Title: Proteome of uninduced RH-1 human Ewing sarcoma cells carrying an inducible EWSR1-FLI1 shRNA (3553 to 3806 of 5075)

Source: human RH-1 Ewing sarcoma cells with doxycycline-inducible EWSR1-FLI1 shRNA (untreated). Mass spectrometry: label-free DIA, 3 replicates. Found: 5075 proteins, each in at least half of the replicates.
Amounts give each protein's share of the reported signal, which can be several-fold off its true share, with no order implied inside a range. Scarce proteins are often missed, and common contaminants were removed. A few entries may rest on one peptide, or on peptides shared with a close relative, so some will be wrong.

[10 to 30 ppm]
{"symbol": "ABHD16A", "name": "Phosphatidylserine lipase ABHD16A"}
{"symbol": "ABI2", "name": "Abl interactor 2"}
{"symbol": "ABRAXAS2", "name": "BRISC complex subunit Abraxas 2"}
{"symbol": "ACAD8", "name": "Isobutyryl-CoA dehydrogenase, mitochondrial"}
{"symbol": "ACTN2", "name": "Alpha-actinin-2"}
{"symbol": "ADI1", "name": "Acireductone dioxygenase"}
{"symbol": "AK4", "name": "Adenylate kinase 4, mitochondrial"}
{"symbol": "AKAP17A", "name": "A-kinase anchor protein 17A"}
{"symbol": "AMPD3", "name": "AMP deaminase 3"}
{"symbol": "ANAPC2", "name": "Anaphase-promoting complex subunit 2"}
{"symbol": "APOL2", "name": "Apolipoprotein L2"}
{"symbol": "ARFGEF1", "name": "Brefeldin A-inhibited guanine nucleotide-exchange protein 1"}
{"symbol": "ARL8A", "name": "ADP-ribosylation factor-like protein 8A"}
{"symbol": "ASAH1", "name": "Acid ceramidase"}
{"symbol": "ATF7IP", "name": "Activating transcription factor 7-interacting protein 1"}
{"symbol": "ATG9A", "name": "Autophagy-related protein 9A"}
{"symbol": "ATP1B1", "name": "Sodium/potassium-transporting ATPase subunit beta-1"}
{"symbol": "ATP6AP2", "name": "Renin receptor"}
{"symbol": "ATPAF1", "name": "ATP synthase mitochondrial F1 complex assembly factor 1"}
{"symbol": "AURKB", "name": "Aurora kinase B"}
{"symbol": "B2M", "name": "Beta-2-microglobulin"}
{"symbol": "BCL7C", "name": "B-cell CLL/lymphoma 7 protein family member C"}
{"symbol": "BET1", "name": "BET1 homolog"}
{"symbol": "BICD2", "name": "Protein bicaudal D homolog 2"}
{"symbol": "BRAP", "name": "BRCA1-associated protein"}
{"symbol": "C8orf33", "name": "UPF0488 protein C8orf33"}
{"symbol": "CAND2", "name": "Cullin-associated NEDD8-dissociated protein 2"}
{"symbol": "CASP2", "name": "Caspase-2"}
{"symbol": "CAV2", "name": "Caveolin-2"}
{"symbol": "CCDC12", "name": "Coiled-coil domain-containing protein 12"}
{"symbol": "CCDC134", "name": "Coiled-coil domain-containing protein 134"}
{"symbol": "CCNK", "name": "Cyclin-K"}
{"symbol": "CD276", "name": "CD276 antigen"}
{"symbol": "CDC16", "name": "Cell division cycle protein 16 homolog"}
{"symbol": "CDC34", "name": "Ubiquitin-conjugating enzyme E2 R1"}
{"symbol": "CDC42BPB", "name": "Serine/threonine-protein kinase MRCK beta"}
{"symbol": "CDK5RAP1", "name": "Mitochondrial tRNA methylthiotransferase CDK5RAP1"}
{"symbol": "CDKAL1", "name": "Threonylcarbamoyladenosine tRNA methylthiotransferase"}
{"symbol": "CISD1", "name": "CDGSH iron-sulfur domain-containing protein 1"}
{"symbol": "CLTB", "name": "Clathrin light chain B"}
{"symbol": "CNBP", "name": "CCHC-type zinc finger nucleic acid binding protein"}
{"symbol": "COL18A1", "name": "Collagen alpha-1(XVIII) chain"}
{"symbol": "COMMD3", "name": "COMM domain-containing protein 3"}
{"symbol": "CPD", "name": "Carboxypeptidase D"}
{"symbol": "CPOX", "name": "Oxygen-dependent coproporphyrinogen-III oxidase, mitochondrial"}
{"symbol": "CRACD", "name": "Capping protein-inhibiting regulator of actin dynamics"}
{"symbol": "CSNK1E", "name": "Casein kinase I isoform epsilon"}
{"symbol": "CSRP3", "name": "Cysteine and glycine-rich protein 3"}
{"symbol": "CTCF", "name": "Transcriptional repressor CTCF"}
{"symbol": "CTNNA2", "name": "Catenin alpha-2"}
{"symbol": "DAGLB", "name": "Diacylglycerol lipase-beta"}
{"symbol": "DLC1", "name": "Rho GTPase-activating protein 7"}
{"symbol": "DLGAP4", "name": "Disks large-associated protein 4"}
{"symbol": "DMAC1", "name": "Distal membrane-arm assembly complex protein 1"}
{"symbol": "DNAJC17", "name": "DnaJ homolog subfamily C member 17"}
{"symbol": "DNAJC21", "name": "DnaJ homolog subfamily C member 21"}
{"symbol": "DNAJC5", "name": "DnaJ homolog subfamily C member 5"}
{"symbol": "DNMBP", "name": "Dynamin-binding protein"}
{"symbol": "DOLPP1", "name": "Dolichyldiphosphatase 1"}
{"symbol": "DPY19L1", "name": "Protein C-mannosyl-transferase DPY19L1"}
{"symbol": "DUOX1", "name": "Dual oxidase 1"}
{"symbol": "DYNLRB1", "name": "Dynein light chain roadblock-type 1"}
{"symbol": "EFL1", "name": "Elongation factor-like GTPase 1"}
{"symbol": "EIF4E2", "name": "Eukaryotic translation initiation factor 4E type 2"}
{"symbol": "EIPR1", "name": "EARP and GARP complex-interacting protein 1"}
{"symbol": "ENPP1", "name": "Ectonucleotide pyrophosphatase/phosphodiesterase family member 1"}
{"symbol": "EPHA4", "name": "Ephrin type-A receptor 4"}
{"symbol": "EPHB4", "name": "Ephrin type-B receptor 4"}
{"symbol": "ERI3", "name": "ERI1 exoribonuclease 3"}
{"symbol": "ESCO2", "name": "N-acetyltransferase ESCO2"}
{"symbol": "EXOC8", "name": "Exocyst complex component 8"}
{"symbol": "EXOSC1", "name": "Exosome complex component CSL4"}
{"symbol": "EXOSC4", "name": "Exosome complex component RRP41"}
{"symbol": "EXOSC8", "name": "Exosome complex component RRP43"}
{"symbol": "FADD", "name": "FAS-associated death domain protein"}
{"symbol": "FAM76A", "name": "Protein FAM76A"}
{"symbol": "FAR1", "name": "Fatty acyl-CoA reductase 1"}
{"symbol": "FBXW11", "name": "F-box/WD repeat-containing protein 11"}
{"symbol": "FLT1", "name": "Vascular endothelial growth factor receptor 1"}
{"symbol": "FMNL3", "name": "Formin-like protein 3"}
{"symbol": "FN3KRP", "name": "Ketosamine-3-kinase"}
{"symbol": "FNBP4", "name": "Formin-binding protein 4"}
{"symbol": "FRYL", "name": "Protein furry homolog-like"}
{"symbol": "FUCA1", "name": "Tissue alpha-L-fucosidase"}
{"symbol": "GBP1", "name": "Guanylate-binding protein 1"}
{"symbol": "GMDS", "name": "GDP-mannose 4,6 dehydratase"}
{"symbol": "GMNN", "name": "Geminin"}
{"symbol": "GOLGA3", "name": "Golgin subfamily A member 3"}
{"symbol": "GOLM1", "name": "Golgi membrane protein 1"}
{"symbol": "GOSR1", "name": "Golgi SNAP receptor complex member 1"}
{"symbol": "GPC4", "name": "Glypican-4"}
{"symbol": "GPR107", "name": "Protein GPR107"}
{"symbol": "GRAMD1A", "name": "Protein Aster-A"}
{"symbol": "HAGH", "name": "Hydroxyacylglutathione hydrolase, mitochondrial"}
{"symbol": "HDDC2", "name": "5'-deoxynucleotidase HDDC2"}
{"symbol": "HDHD2", "name": "Haloacid dehalogenase-like hydrolase domain-containing protein 2"}
{"symbol": "HMBOX1", "name": "Homeobox-containing protein 1"}
{"symbol": "HMBS", "name": "Porphobilinogen deaminase"}
{"symbol": "HMGCL", "name": "Hydroxymethylglutaryl-CoA lyase, mitochondrial"}
{"symbol": "HPS6", "name": "BLOC-2 complex member HPS6"}
{"symbol": "HSD17B11", "name": "Estradiol 17-beta-dehydrogenase 11"}
{"symbol": "HSDL1", "name": "Inactive hydroxysteroid dehydrogenase-like protein 1"}
{"symbol": "IMPACT", "name": "Protein IMPACT"}
{"symbol": "INTS4", "name": "Integrator complex subunit 4"}
{"symbol": "INTS9", "name": "Integrator complex subunit 9"}
{"symbol": "IQSEC1", "name": "IQ motif and SEC7 domain-containing protein 1"}
{"symbol": "IRF7", "name": "Interferon regulatory factor 7"}
{"symbol": "IRGQ", "name": "Immunity-related GTPase family Q protein"}
{"symbol": "JAM3", "name": "Junctional adhesion molecule C"}
{"symbol": "KAT2B", "name": "Histone acetyltransferase KAT2B"}
{"symbol": "KCTD15", "name": "BTB/POZ domain-containing protein KCTD15"}
{"symbol": "KIF13B", "name": "Kinesin-like protein KIF13B"}
{"symbol": "KIRREL1", "name": "Kin of IRRE-like protein 1"}
{"symbol": "KLHDC4", "name": "Kelch domain-containing protein 4"}
{"symbol": "KMO", "name": "Kynurenine 3-monooxygenase"}
{"symbol": "LAMP1", "name": "Lysosome-associated membrane glycoprotein 1"}
{"symbol": "LDAH", "name": "Lipid droplet-associated hydrolase"}
{"symbol": "LENG8", "name": "Leukocyte receptor cluster member 8"}
{"symbol": "LIN7A", "name": "Protein lin-7 homolog A"}
{"symbol": "LNPEP", "name": "Leucyl-cystinyl aminopeptidase"}
{"symbol": "LRRC57", "name": "Leucine-rich repeat-containing protein 57"}
{"symbol": "LSR", "name": "Lipolysis-stimulated lipoprotein receptor"}
{"symbol": "MAEA", "name": "E3 ubiquitin-protein transferase MAEA"}
{"symbol": "MARK3", "name": "MAP/microtubule affinity-regulating kinase 3"}
{"symbol": "MDK", "name": "Midkine"}
{"symbol": "MECR", "name": "Enoyl-[acyl-carrier-protein] reductase, mitochondrial"}
{"symbol": "MED12", "name": "Mediator of RNA polymerase II transcription subunit 12"}
{"symbol": "MED24", "name": "Mediator of RNA polymerase II transcription subunit 24"}
{"symbol": "MED4", "name": "Mediator of RNA polymerase II transcription subunit 4"}
{"symbol": "METTL1", "name": "tRNA (guanine-N(7)-)-methyltransferase"}
{"symbol": "MICAL1", "name": "[F-actin]-monooxygenase MICAL1"}
{"symbol": "MIOS", "name": "GATOR2 complex protein MIOS"}
{"symbol": "MKLN1", "name": "Muskelin"}
{"symbol": "MLF2", "name": "Myeloid leukemia factor 2"}
{"symbol": "MPI", "name": "Mannose-6-phosphate isomerase"}
{"symbol": "MRM3", "name": "rRNA methyltransferase 3, mitochondrial"}
{"symbol": "MRPS21", "name": "Small ribosomal subunit protein bS21m"}
{"symbol": "MRPS24", "name": "Small ribosomal subunit protein uS3m"}
{"symbol": "MSH3", "name": "DNA mismatch repair protein Msh3"}
{"symbol": "MT-ND3", "name": "NADH-ubiquinone oxidoreductase chain 3"}
{"symbol": "MTMR9", "name": "Myotubularin-related protein 9"}
{"symbol": "MVD", "name": "Diphosphomevalonate decarboxylase"}
{"symbol": "MYO10", "name": "Unconventional myosin-X"}
{"symbol": "NCAM2", "name": "Neural cell adhesion molecule 2"}
{"symbol": "NCK2", "name": "Cytoplasmic protein NCK2"}
{"symbol": "NDUFA5", "name": "NADH dehydrogenase [ubiquinone] 1 alpha subcomplex subunit 5"}
{"symbol": "NDUFA6", "name": "NADH dehydrogenase [ubiquinone] 1 alpha subcomplex subunit 6"}
{"symbol": "NDUFAF4", "name": "NADH dehydrogenase [ubiquinone] 1 alpha subcomplex assembly factor 4"}
{"symbol": "NDUFB7", "name": "NADH dehydrogenase [ubiquinone] 1 beta subcomplex subunit 7"}
{"symbol": "NDUFS4", "name": "NADH dehydrogenase [ubiquinone] iron-sulfur protein 4, mitochondrial"}
{"symbol": "NDUFS5", "name": "NADH dehydrogenase [ubiquinone] iron-sulfur protein 5"}
{"symbol": "NEK10", "name": "Serine/threonine-protein kinase Nek10"}
{"symbol": "NEK7", "name": "Serine/threonine-protein kinase Nek7"}
{"symbol": "NFYA", "name": "Nuclear transcription factor Y subunit alpha"}
{"symbol": "NGDN", "name": "Neuroguidin"}
{"symbol": "NIPSNAP3A", "name": "Protein NipSnap homolog 3A"}
{"symbol": "NME4", "name": "Nucleoside diphosphate kinase, mitochondrial"}
{"symbol": "NOM1", "name": "Nucleolar MIF4G domain-containing protein 1"}
{"symbol": "NPTN", "name": "Neuroplastin"}
{"symbol": "NUBP1", "name": "Cytosolic Fe-S cluster assembly factor NUBP1"}
{"symbol": "NUBP2", "name": "Cytosolic Fe-S cluster assembly factor NUBP2"}
{"symbol": "NUTF2", "name": "Nuclear transport factor 2"}
{"symbol": "ORC5", "name": "Origin recognition complex subunit 5"}
{"symbol": "P3H2", "name": "Prolyl 3-hydroxylase 2"}
{"symbol": "PHAX", "name": "Phosphorylated adapter RNA export protein"}
{"symbol": "PLCH1", "name": "1-phosphatidylinositol 4,5-bisphosphate phosphodiesterase eta-1"}
{"symbol": "PLTP", "name": "Phospholipid transfer protein"}
{"symbol": "POGLUT1", "name": "Protein O-glucosyltransferase 1"}
{"symbol": "PPM1A", "name": "Protein phosphatase 1A"}
{"symbol": "PPP4R3B", "name": "Serine/threonine-protein phosphatase 4 regulatory subunit 3B"}
{"symbol": "PRORP", "name": "Mitochondrial ribonuclease P catalytic subunit"}
{"symbol": "PSMC3IP", "name": "Homologous-pairing protein 2 homolog"}
{"symbol": "PSMD9", "name": "26S proteasome non-ATPase regulatory subunit 9"}
{"symbol": "PSMF1", "name": "Proteasome inhibitor PI31 subunit"}
{"symbol": "PTBP3", "name": "Polypyrimidine tract-binding protein 3"}
{"symbol": "PTDSS2", "name": "Phosphatidylserine synthase 2"}
{"symbol": "PTPRB", "name": "Receptor-type tyrosine-protein phosphatase beta"}
{"symbol": "PTRHD1", "name": "Putative peptidyl-tRNA hydrolase PTRHD1"}
{"symbol": "PTTG1IP", "name": "Pituitary tumor-transforming gene 1 protein-interacting protein"}
{"symbol": "PURB", "name": "Transcriptional regulator protein Pur-beta"}
{"symbol": "PYGM", "name": "Glycogen phosphorylase, muscle form"}
{"symbol": "RABEPK", "name": "Rab9 effector protein with kelch motifs"}
{"symbol": "RABGEF1", "name": "Rab5 GDP/GTP exchange factor"}
{"symbol": "RABL3", "name": "Rab-like protein 3"}
{"symbol": "RASA1", "name": "Ras GTPase-activating protein 1"}
{"symbol": "REXO2", "name": "Oligoribonuclease, mitochondrial"}
{"symbol": "ROMO1", "name": "Reactive oxygen species modulator 1"}
{"symbol": "RPE65", "name": "Retinoid isomerohydrolase"}
{"symbol": "RPIA", "name": "Ribose-5-phosphate isomerase"}
{"symbol": "RPL26L1", "name": "Ribosomal protein uL24-like"}
{"symbol": "RPS6KA3", "name": "Ribosomal protein S6 kinase alpha-3"}
{"symbol": "RSRC1", "name": "Serine/Arginine-related protein 53"}
{"symbol": "RTN4IP1", "name": "NAD(P)H oxidoreductase RTN4IP1, mitochondrial"}
{"symbol": "RWDD1", "name": "RWD domain-containing protein 1"}
{"symbol": "RWDD4", "name": "RWD domain-containing protein 4"}
{"symbol": "SBNO1", "name": "Protein strawberry notch homolog 1"}
{"symbol": "SCN7A", "name": "Sodium channel protein type 7 subunit alpha"}
{"symbol": "SHOC2", "name": "Leucine-rich repeat protein SHOC-2"}
{"symbol": "SKA3", "name": "Spindle and kinetochore-associated protein 3"}
{"symbol": "SLC12A7", "name": "Solute carrier family 12 member 7"}
{"symbol": "SMG1", "name": "Serine/threonine-protein kinase SMG1"}
{"symbol": "SMG8", "name": "Nonsense-mediated mRNA decay factor SMG8"}
{"symbol": "SMG9", "name": "Nonsense-mediated mRNA decay factor SMG9"}
{"symbol": "SMPD4", "name": "Sphingomyelin phosphodiesterase 4"}
{"symbol": "SNX4", "name": "Sorting nexin-4"}
{"symbol": "SNX8", "name": "Sorting nexin-8"}
{"symbol": "SOX2", "name": "Transcription factor SOX-2"}
{"symbol": "SP1", "name": "Transcription factor Sp1"}
{"symbol": "SPIN1", "name": "Spindlin-1"}
{"symbol": "SPNS1", "name": "Protein spinster homolog 1"}
{"symbol": "SQLE", "name": "Squalene monooxygenase"}
{"symbol": "SRC", "name": "Proto-oncogene tyrosine-protein kinase Src"}
{"symbol": "SRFBP1", "name": "Serum response factor-binding protein 1"}
{"symbol": "SSU72", "name": "RNA polymerase II subunit A C-terminal domain phosphatase SSU72"}
{"symbol": "STAM", "name": "Signal transducing adapter molecule 1"}
{"symbol": "STRN3", "name": "Striatin-3"}
{"symbol": "SUPT4H1", "name": "Transcription elongation factor SPT4"}
{"symbol": "SYNGR1", "name": "Synaptogyrin-1"}
{"symbol": "TAF6L", "name": "TAF6-like RNA polymerase II p300/CBP-associated factor-associated factor 65 kDa subunit 6L"}
{"symbol": "TCAF1", "name": "TRPM8 channel-associated factor 1"}
{"symbol": "TEX264", "name": "Testis-expressed protein 264"}
{"symbol": "TFB1M", "name": "Dimethyladenosine transferase 1, mitochondrial"}
{"symbol": "TMEM167A", "name": "Protein kish-A"}
{"symbol": "TMEM214", "name": "Transmembrane protein 214"}
{"symbol": "TMEM245", "name": "Transmembrane protein 245"}
{"symbol": "TMLHE", "name": "Trimethyllysine dioxygenase, mitochondrial"}
{"symbol": "TMX4", "name": "Thioredoxin-related transmembrane protein 4"}
{"symbol": "TOLLIP", "name": "Toll-interacting protein"}
{"symbol": "TOMM7", "name": "Mitochondrial import receptor subunit TOM7 homolog"}
{"symbol": "TONSL", "name": "Tonsoku-like protein"}
{"symbol": "TOR1B", "name": "Torsin-1B"}
{"symbol": "TRAF2", "name": "TNF receptor-associated factor 2"}
{"symbol": "TRUB1", "name": "Pseudouridylate synthase TRUB1"}
{"symbol": "TSPAN3", "name": "Tetraspanin-3"}
{"symbol": "TTC4", "name": "Tetratricopeptide repeat protein 4"}
{"symbol": "TTI1", "name": "TELO2-interacting protein 1 homolog"}
{"symbol": "UBA52", "name": "Ubiquitin-ribosomal protein eL40 fusion protein"}
{"symbol": "UBAP1", "name": "Ubiquitin-associated protein 1"}
{"symbol": "UBQLN4", "name": "Ubiquilin-4"}
{"symbol": "UCHL3", "name": "Ubiquitin carboxyl-terminal hydrolase isozyme L3"}
{"symbol": "UPF2", "name": "Regulator of nonsense transcripts 2"}
{"symbol": "VPS28", "name": "Vacuolar protein sorting-associated protein 28 homolog"}
{"symbol": "VPS8", "name": "Vacuolar protein sorting-associated protein 8 homolog"}
{"symbol": "WDFY4", "name": "WD repeat- and FYVE domain-containing protein 4"}
{"symbol": "WDR62", "name": "WD repeat-containing protein 62"}
{"symbol": "WRAP53", "name": "Telomerase Cajal body protein 1"}
{"symbol": "WRNIP1", "name": "ATPase WRNIP1"}
{"symbol": "XPO6", "name": "Exportin-6"}
{"symbol": "YEATS4", "name": "YEATS domain-containing protein 4"}
{"symbol": "ZC3H13", "name": "Zinc finger CCCH domain-containing protein 13"}
{"symbol": "ZC3HAV1L", "name": "Zinc finger CCCH-type antiviral protein 1-like"}
{"symbol": "ZFHX4", "name": "Zinc finger homeobox protein 4"}
{"symbol": "ZGPAT", "name": "Zinc finger CCCH-type with G patch domain-containing protein"}
{"symbol": "ZNF330", "name": "Zinc finger protein 330"}